Title: Polar metabolites in human prostate cancer cell lines (HILIC positive-mode LC-MS)

Human prostate cancer cell lines were grown untreated in DMEM, EMEM, F12 or RPMI 1640 with 10–20% fetal bovine serum. Polar metabolites were extracted in cold 80% methanol after a saline wash. They were measured by targeted hydrophilic-interaction LC with positive-mode triple-quadrupole mass spectrometry. Each sample is a different cell line.

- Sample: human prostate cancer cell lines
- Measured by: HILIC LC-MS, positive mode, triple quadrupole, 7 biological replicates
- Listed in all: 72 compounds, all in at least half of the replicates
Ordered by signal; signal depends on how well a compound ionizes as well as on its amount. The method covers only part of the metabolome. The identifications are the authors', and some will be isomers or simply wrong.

- Proline
- Betaine
- CAR 2:0
- Choline
- Glutamine
- Isoleucine
- Leucine
- Creatine
- Arginine
- Glutamic acid
- Phenylalanine
- Gamma-butyrobetaine
- Histidine
- Carnitine
- Butyrylcarnitine or Isobutyrylcarnitine
- Thiamine
- Putrescine
- CAR 3:0
- Lysine
- Valine
- Ornithine
- Acetylcholine
- Glycerophosphocholine
- Creatinine
- Valerylcarnitine or Isovalerylcarnitine or 2-Methylbutyroylcarnitine
- Taurine
- Hydroxyproline
- Asparagine
- Aspartic acid
- Pyroglutamic acid
- Alanine
- Threonine
- Tryptophan
- Symmetric dimethylarginine or Asymmetric dimethylarginine
- Methionine
- Serine
- Nicotinamide
- GABA
- Tyrosine
- 1-Methylnicotinamide
- Allantoin
- Dimethylglycine
- Carnosine
- CAR 16:0
- 2'-Deoxycytidine
- CAR 3:0;DC
- Adenosine
- Citrulline
- CAR 6:0
- Methionine sulfoxide
- CAR 18:1
- beta-Alanine
- Glycine
- Thymidine
- 2'-Deoxyadenosine
- CAR 14:0
- CAR 18:0
- Serotonin
- CAR 12:0
- N-Carbamoyl-beta-alanine
- Xanthosine
- Anthranilic acid
- Kynurenic acid
- S-Adenosylhomocysteine
- NMMA
- Sarcosine
- Acetylglycine
- Homocysteine
- 5-Hydroxyindoleacetic acid
- Hexose
- Heptanoylcarnitine
- Anserine

Betaine and acetylcarnitine rank just behind proline, and carnitine and short-chain acylcarnitines are prominent, pointing to active carnitine metabolism. Acetylcholine is detected, while 1-methylnicotinamide is weak. The lines were grown in several media, which may shape part of the profile.